# Proteins in extracellular vesicles from human K562 leukemia cell culture supernatant (1 to 162 of 2277)

K562 is a human chronic myeloid leukemia cell line that carries the BCR-ABL fusion and grows in suspension. Extracellular vesicles released into the culture medium were collected by ultracentrifugation and their proteins identified by label-free LC-MS/MS. Ultracentrifuge pellets can also contain non-vesicular material such as protein aggregates and chromatin fragments.

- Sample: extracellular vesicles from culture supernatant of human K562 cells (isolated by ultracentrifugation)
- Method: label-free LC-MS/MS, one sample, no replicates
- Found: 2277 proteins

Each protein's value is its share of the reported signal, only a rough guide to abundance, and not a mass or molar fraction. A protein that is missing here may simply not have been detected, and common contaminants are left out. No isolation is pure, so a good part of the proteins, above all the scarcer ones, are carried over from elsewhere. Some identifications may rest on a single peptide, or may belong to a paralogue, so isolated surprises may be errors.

1. Histone H4 (H4C1)  120000 ppm, known location: nucleus and chromosome
2. Histone H3.3 (H3-3A)  38000 ppm, known location: nucleus and chromosome
3. Histone H2B type 2-F (H2BC18)  37000 ppm, known location: nucleus and chromosome
4. Histone H2A type 3 (H2AC25)  36000 ppm, known location: nucleus and chromosome
5. Clathrin heavy chain 1 (CLTC)  24000 ppm, known location: cytoplasmic vesicle membrane and membrane
6. Histone H2B type 2-E (H2BC21)  17000 ppm, known location: nucleus and chromosome
7. Arf-GAP with SH3 domain, ANK repeat and PH domain-containing protein 2 (ASAP2)  16000 ppm, known location: cytoplasm and Golgi
8. Annexin A1 (ANXA1)  16000 ppm, known location: nucleus and cytoplasm
9. Monocarboxylate transporter 1 (SLC16A1)  13000 ppm, known location: cell membrane and basolateral cell membrane
10. Heat shock cognate 71 kDa protein (HSPA8)  11000 ppm, known location: cytoplasm and melanosome
11. Heat shock protein HSP 90-beta (HSP90AB1)  9600 ppm, known location: cytoplasm and melanosome
12. Polyubiquitin-B (UBB)  8300 ppm, known location: cytoplasm and nucleus
13. Annexin A2 (ANXA2)  7800 ppm, known location: secreted and extracellular space
14. Sodium/potassium-transporting ATPase subunit alpha-1 (ATP1A1)  7700 ppm, known location: cell membrane and basolateral cell membrane
15. Actin, cytoplasmic 1 (ACTB)  7000 ppm, known location: cytoplasm and cytoskeleton
16. Programmed cell death 6-interacting protein (PDCD6IP)  6500 ppm, known location: cytoplasm and cytosol
17. Solute carrier family 2, facilitated glucose transporter member 1 (SLC2A1)  5900 ppm, known location: cell membrane and melanosome
18. Histone H3-7 (H3-7)  5500 ppm, known location: nucleus and chromosome
19. Alpha-enolase (ENO1)  5100 ppm, known location: cytoplasm and cell membrane
20. Basigin (BSG)  4900 ppm, known location: melanosome and cell membrane
21. Heat shock 70 kDa protein 1B (HSPA1B)  4800 ppm, known location: cytoplasm and cytoskeleton
22. Large ribosomal subunit protein uL30 (RPL7)  4600 ppm, known location: cytoplasm
23. Neutral amino acid transporter B(0) (SLC1A5)  4500 ppm, known location: cell membrane and melanosome
24. Leukosialin (SPN)  4400 ppm, known location: membrane and cell projection
25. Annexin A11 (ANXA11)  4300 ppm, known location: cytoplasm and melanosome
26. Small ribosomal subunit protein uS4 (RPS9)  4000 ppm, known location: cytoplasm and nucleus
27. Amino acid transporter heavy chain SLC3A2 (SLC3A2)  4000 ppm, known location: apical cell membrane and cell membrane
28. Myosin-9 (MYH9)  3800 ppm, known location: cytoplasm and cytoskeleton
29. Receptor-type tyrosine-protein phosphatase C (PTPRC)  3800 ppm, known location: cell membrane and membrane raft
30. Moesin (MSN)  3500 ppm, known location: cell membrane and cytoplasm
31. Small ribosomal subunit protein eS8 (RPS8)  3500 ppm, known location: cytoplasm and membrane
32. GTP-binding nuclear protein Ran (RAN)  3300 ppm, known location: nucleus and cytoplasm
33. Histone H1.3 (H1-3)  3300 ppm, known location: nucleus and chromosome
34. Histone H2A type 2-C (H2AC20)  3300 ppm, known location: nucleus and chromosome
35. Large ribosomal subunit protein eL6 (RPL6)  3200 ppm, known location: cytoplasm and cytosol
36. Fructose-bisphosphate aldolase A (ALDOA)  3100 ppm, known location: cytoplasm and myofibril
37. Large neutral amino acids transporter small subunit 1 (SLC7A5)  3100 ppm, known location: apical cell membrane and cell membrane
38. Syntaxin-4 (STX4)  3000 ppm, known location: cell membrane and cell projection
39. Large ribosomal subunit protein eL8 (RPL7A)  2700 ppm, known location: cytoplasm
40. Charged multivesicular body protein 4b (CHMP4B)  2700 ppm, known location: cytoplasm and cytosol
41. Small ribosomal subunit protein eS1 (RPS3A)  2600 ppm, known location: cytoplasm and nucleus
42. Tubulin beta chain (TUBB)  2600 ppm, known location: cytoplasm and cytoskeleton
43. Large ribosomal subunit protein eL18 (RPL18)  2600 ppm, known location: cytoplasm and cytosol
44. T-complex protein 1 subunit theta (CCT8)  2600 ppm, known location: cytoplasm and cytoskeleton
45. Small ribosomal subunit protein uS5 (RPS2)  2500 ppm, known location: cytoplasm and nucleus
46. Small ribosomal subunit protein uS9 (RPS16)  2400 ppm, known location: cytoplasm and nucleus
47. Lactadherin (MFGE8)  2400 ppm, known location: membrane and secreted
48. Putative RRN3-like protein RRN3P2 (RRN3P2)  2300 ppm
49. Large ribosomal subunit protein uL18 (RPL5)  2300 ppm, known location: cytoplasm and nucleus
50. Elongation factor 1-alpha 1 (EEF1A1)  2300 ppm, known location: cytoplasm and nucleus
51. Elongation factor 2 (EEF2)  2200 ppm, known location: cytoplasm and nucleus
52. Small ribosomal subunit protein eS4, X isoform (RPS4X)  2200 ppm, known location: cytoplasm and nucleus
53. Flotillin-1 (FLOT1)  2200 ppm, known location: cell membrane and endosome
54. Large ribosomal subunit protein uL13 (RPL13A)  2200 ppm, known location: cytoplasm
55. Fatty acid synthase (FASN)  2200 ppm, known location: cytoplasm and melanosome
56. IST1 homolog (IST1)  2100 ppm, known location: cytoplasmic vesicle and cytoplasm
57. Filamin-A (FLNA)  2100 ppm, known location: cytoplasm and cell cortex
58. Prostaglandin F2 receptor negative regulator (PTGFRN)  2100 ppm, known location: endoplasmic reticulum and Golgi
59. Flotillin-2 (FLOT2)  2100 ppm, known location: cell membrane and membrane
60. Myosin-10 (MYH10)  2100 ppm, known location: cell projection and lamellipodium
61. Protein 4.1 (EPB41)  2000 ppm, known location: cytoplasm and cytoskeleton
62. Plasma membrane calcium-transporting ATPase 4 (ATP2B4)  2000 ppm, known location: cell membrane and cell projection
63. Ezrin (EZR)  2000 ppm, known location: apical cell membrane and cell projection
64. Charged multivesicular body protein 2a (CHMP2A)  2000 ppm, known location: late endosome membrane and nucleus
65. Small ribosomal subunit protein uS17 (RPS11)  1900 ppm, known location: cytoplasm and nucleus
66. Histone H2A.V (H2AZ2)  1900 ppm, known location: nucleus and chromosome
67. Solute carrier family 2, facilitated glucose transporter member 3 (SLC2A3)  1900 ppm, known location: cell membrane and perikaryon
68. Transient receptor potential cation channel subfamily V member 2 (TRPV2)  1800 ppm, known location: cell membrane and cytoplasm
69. Small ribosomal subunit protein uS3 (RPS3)  1800 ppm, known location: cytoplasm and nucleus
70. Annexin A4 (ANXA4)  1800 ppm, known location: zymogen granule membrane
71. Signal recognition particle subunit SRP72 (SRP72)  1800 ppm, known location: cytoplasm and endoplasmic reticulum
72. Proteolipid protein 2 (PLP2)  1800 ppm, known location: membrane
73. Syntenin-1 (SDCBP)  1800 ppm, known location: cell junction and focal adhesion
74. Charged multivesicular body protein 1a (CHMP1A)  1700 ppm, known location: cytoplasm and endosome membrane
75. Apolipoprotein E (APOE)  1700 ppm, known location: secreted and extracellular space
76. T-complex protein 1 subunit alpha (TCP1)  1700 ppm, known location: cytoplasm and cytosol
77. Histone H2A type 2-B (H2AC21)  1700 ppm, known location: nucleus and chromosome
78. DNA-dependent protein kinase catalytic subunit (PRKDC)  1700 ppm, known location: nucleus and nucleolus
79. Epidermal growth factor receptor kinase substrate 8-like protein 3 (EPS8L3)  1700 ppm, known location: cytoplasm
80. Integrin beta-1 (ITGB1)  1600 ppm, known location: cell membrane and cell projection
81. Cation-independent mannose-6-phosphate receptor (IGF2R)  1600 ppm, known location: Golgi and endosome membrane
82. Small ribosomal subunit protein eS6 (RPS6)  1600 ppm, known location: cytoplasm and nucleus
83. Cation-dependent mannose-6-phosphate receptor (M6PR)  1600 ppm, known location: lysosome
84. Annexin A5 (ANXA5)  1600 ppm
85. Vesicle-associated membrane protein 8 (VAMP8)  1600 ppm, known location: lysosome and early endosome membrane
86. Ras-related protein Rap-1b (RAP1B)  1600 ppm, known location: cell membrane and cytoplasm
87. Talin-1 (TLN1)  1500 ppm, known location: cell projection and ruffle membrane
88. T-complex protein 1 subunit beta (CCT2)  1500 ppm, known location: cytoplasm
89. Small integral membrane protein 1 (SMIM1)  1500 ppm, known location: cell membrane
90. Heat shock protein HSP 90-alpha (HSP90AA1)  1500 ppm, known location: nucleus and cytoplasm
91. Polycystin-1-like protein 1 (PKD1L1)  1500 ppm, known location: cell projection and cilium membrane
92. Tubulin alpha-1B chain (TUBA1B)  1400 ppm, known location: cytoplasm and cytoskeleton
93. Peptidyl-prolyl cis-trans isomerase A (PPIA)  1400 ppm, known location: cytoplasm and secreted
94. Large ribosomal subunit protein uL4 (RPL4)  1400 ppm, known location: cytoplasm
95. ATP-citrate synthase (ACLY)  1400 ppm, known location: cytoplasm and cytosol
96. Transferrin receptor protein 1 (TFRC)  1400 ppm, known location: cell membrane and melanosome
97. Small ribosomal subunit protein eS26 (RPS26)  1400 ppm, known location: cytoplasm and cytosol
98. Tubulin beta-4B chain (TUBB4B)  1300 ppm, known location: cytoplasm and cytoskeleton
99. Alpha-actinin-4 (ACTN4)  1300 ppm, known location: nucleus and cytoplasm
100. T-complex protein 1 subunit eta (CCT7)  1300 ppm, known location: cytoplasm
101. Large ribosomal subunit protein uL16 (RPL10)  1300 ppm, known location: cytoplasm
102. T-complex protein 1 subunit zeta (CCT6A)  1300 ppm, known location: cytoplasm
103. Cofilin-1 (CFL1)  1200 ppm, known location: nucleus and cytoplasm
104. Syntaxin-3 (STX3)  1200 ppm, known location: apical cell membrane and nucleus
105. Annexin A7 (ANXA7)  1200 ppm
106. Large ribosomal subunit protein uL2 (RPL8)  1200 ppm, known location: cytoplasm
107. T-complex protein 1 subunit gamma (CCT3)  1200 ppm, known location: cytoplasm
108. Pyruvate kinase PKM (PKM)  1200 ppm, known location: cytoplasm and nucleus
109. Ras-related protein Rab-11A (RAB11A)  1200 ppm, known location: cell membrane and endosome membrane
110. Large ribosomal subunit protein eL15 (RPL15)  1100 ppm, known location: cytoplasm
111. 55 kDa erythrocyte membrane protein (MPP1)  1100 ppm, known location: cell membrane and cell projection
112. Large ribosomal subunit protein eL27 (RPL27)  1100 ppm, known location: cytoplasm and cytosol
113. Large ribosomal subunit protein eL13 (RPL13)  1100 ppm, known location: cytoplasm
114. TRAF2 and NCK-interacting protein kinase (TNIK)  1100 ppm, known location: nucleus and cytoplasm
115. Alanine--tRNA ligase, cytoplasmic (AARS1)  1100 ppm, known location: cytoplasm and nucleus
116. Biogenesis of lysosome-related organelles complex 1 subunit 4 (BLOC1S4)  1100 ppm, known location: cytoplasm
117. Eukaryotic initiation factor 4A-I (EIF4A1)  1000 ppm, known location: cytoplasm and perinuclear region
118. Isoleucine--tRNA ligase, cytoplasmic (IARS1)  1000 ppm, known location: cytoplasm and cytosol
119. Serine-threonine kinase receptor-associated protein (STRAP)  1000 ppm, known location: cytoplasm and nucleus
120. 6-phosphogluconate dehydrogenase, decarboxylating (PGD)  1000 ppm, known location: cytoplasm
121. L-lactate dehydrogenase B chain (LDHB)  1000 ppm, known location: cytoplasm and mitochondrion
122. Poly [ADP-ribose] polymerase 1 (PARP1)  1000 ppm, known location: chromosome and nucleus
123. Lipolysis-stimulated lipoprotein receptor (LSR)  1000 ppm, known location: cell membrane and cell junction
124. COP9 signalosome complex subunit 7b (COPS7B)  970 ppm, known location: cytoplasm and nucleus
125. Annexin A6 (ANXA6)  960 ppm, known location: cytoplasm and melanosome
126. DNA topoisomerase 1 (TOP1)  950 ppm, known location: nucleus and nucleolus
127. Transitional endoplasmic reticulum ATPase (VCP)  950 ppm, known location: cytoplasm and cytosol
128. Profilin-1 (PFN1)  940 ppm, known location: cytoplasm and cytoskeleton
129. Epsin-1 (EPN1)  930 ppm, known location: cytoplasm and cell membrane
130. Serine/arginine-rich splicing factor 7 (SRSF7)  910 ppm, known location: nucleus and cytoplasm
131. Large ribosomal subunit protein uL3 (RPL3)  910 ppm, known location: nucleus and nucleolus
132. Vacuolar protein sorting-associated protein 26A (VPS26A)  900 ppm, known location: cytoplasm and endosome membrane
133. Large ribosomal subunit protein uL15 (RPL27A)  900 ppm, known location: cytoplasm
134. Adenosylhomocysteinase (AHCY)  900 ppm, known location: cytoplasm and melanosome
135. Piezo-type mechanosensitive ion channel component 1 (PIEZO1)  900 ppm, known location: endoplasmic reticulum and cell membrane
136. Rab GDP dissociation inhibitor beta (GDI2)  900 ppm, known location: cytoplasm and membrane
137. Neuroblast differentiation-associated protein AHNAK (AHNAK)  890 ppm, known location: nucleus
138. Large ribosomal subunit protein uL22 (RPL17)  890 ppm, known location: cytoplasm
139. T-complex protein 1 subunit delta (CCT4)  860 ppm, known location: cytoplasm and melanosome
140. CD44 antigen (CD44)  840 ppm, known location: cell membrane and cell projection
141. BRO1 domain-containing protein BROX (BROX)  840 ppm, known location: nucleus
142. Heat shock protein 75 kDa, mitochondrial (TRAP1)  820 ppm, known location: mitochondrion
143. Aspartate--tRNA ligase, cytoplasmic (DARS1)  810 ppm, known location: cytoplasm and cytosol
144. Equilibrative nucleoside transporter 1 (SLC29A1)  810 ppm, known location: basolateral cell membrane and apical cell membrane
145. Leukocyte surface antigen CD47 (CD47)  800 ppm, known location: cell membrane
146. Nucleophosmin (NPM1)  800 ppm, known location: nucleus and nucleolus
147. Dynamin-2 (DNM2)  800 ppm, known location: cytoplasm and cytoskeleton
148. Adenylyl cyclase-associated protein 1 (CAP1)  790 ppm, known location: cell membrane
149. Cytoplasmic dynein 1 heavy chain 1 (DYNC1H1)  760 ppm, known location: cytoplasm and cytoskeleton
150. Syntaxin-7 (STX7)  750 ppm, known location: early endosome membrane
151. L-lactate dehydrogenase A chain (LDHA)  750 ppm, known location: cytoplasm
152. Plasma membrane calcium-transporting ATPase 1 (ATP2B1)  750 ppm, known location: cell membrane and basolateral cell membrane
153. Cell surface glycoprotein MUC18 (MCAM)  740 ppm, known location: membrane
154. Large ribosomal subunit protein eL22 (RPL22)  740 ppm, known location: cytoplasm
155. Kinesin-like protein KIF20B (KIF20B)  740 ppm, known location: nucleus and cytoplasm
156. 14-3-3 protein zeta/delta (YWHAZ)  740 ppm, known location: cytoplasm and melanosome
157. Vinculin (VCL)  740 ppm, known location: cell membrane and cell junction
158. Bifunctional glutamate/proline--tRNA ligase (EPRS1)  740 ppm, known location: cytoplasm and cytosol
159. Peroxiredoxin-1 (PRDX1)  730 ppm, known location: cytoplasm and melanosome
160. Equilibrative nucleobase transporter 1 (SLC43A3)  730 ppm, known location: basolateral cell membrane
161. 26S proteasome non-ATPase regulatory subunit 11 (PSMD11)  730 ppm, known location: nucleus and cytoplasm
162. Adipocyte plasma membrane-associated protein (APMAP)  730 ppm, known location: membrane

Core histones are among the most intense proteins, which may partly reflect chromatin or nucleosomes that pellet along with the vesicles. Classic vesicle and ESCRT-associated proteins such as PDCD6IP (ALIX), CHMP4B, annexins, HSPA8 and lactadherin (MFGE8) are prominent. Leukocyte surface proteins PTPRC (CD45) and leukosialin (SPN), along with nutrient transporters such as SLC2A1, SLC16A1, SLC3A2 and SLC7A5, are consistent with vesicles shed from the plasma membrane of a hematopoietic cell.